== Disinapoyl glucoside ==

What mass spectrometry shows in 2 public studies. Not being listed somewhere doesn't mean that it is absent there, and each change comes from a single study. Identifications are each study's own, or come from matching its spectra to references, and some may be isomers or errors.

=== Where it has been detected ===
- fruit (Eriobotrya japonica)	1 study
- fruit (Prunus armeniaca)	1 study

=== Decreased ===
- 8 days vs 0 days of storage, water control — fruit of apricot cultivar Chuanzhihong stored at 25 °C — 2.7-fold (n=3)